Title: elpc-2, ELongator complex Protein Component in Caenorhabditis elegans

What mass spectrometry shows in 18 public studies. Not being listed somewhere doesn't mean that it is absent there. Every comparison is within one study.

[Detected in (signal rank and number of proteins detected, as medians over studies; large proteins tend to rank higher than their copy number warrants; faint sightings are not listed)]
- young adult	no. 1800 of 5200 (2 studies, 1200 to 2400)
- embryo	no. 1100 of 1900 (1 study)
- whole animal	no. 2000 of 5000 (3 studies, 1500 to 2200)
- whole body	no. 2600 of 5100 (4 studies, 1800 to 3300)
- whole organism	no. 2600 of 4800 (4 studies, 2100 to 2700)
- dauer larva	no. 2100 of 3100 (1 study)
- larva	no. 2200 of 3300 (1 study)

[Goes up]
- whole adult Caenorhabditis elegans worms fed E. coli HT115 | ncl-1 RNAi vs control RNAi at adult day 6 | 1.7x (n=5)
- whole adult Caenorhabditis elegans worms fed E. coli HT115 | ncl-1 RNAi vs control RNAi at adult day 12 | 1.8x (n=5)

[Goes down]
- whole L1 larvae of Caenorhabditis elegans (wild type N2) | UV-B (60 mJ/cm2, 6 h) vs mock treatment | 1.5x (n=5)
- insoluble protein aggregates from Caenorhabditis elegans | day 6 vs day 0, wild type | 1.6x (n=3)
- soluble fraction of lysate from non-synchronized hsp-17 deletion Caenorhabditis elegans heated at 37 °C | added Hsp17 vs no added chaperone | 1.7x (n=4)
- soluble fraction of lysate from non-synchronized hsp-17 deletion Caenorhabditis elegans heated at 37 °C | added Sip1 vs no added chaperone | 2.6x (n=4)

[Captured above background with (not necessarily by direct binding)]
- antiserum co-immunoprecipitations from lysate of mixed-stage Caenorhabditis elegans worms | Sip1 pull-down vs pre-immune serum control, at 37 °C | 2.4x (n=3)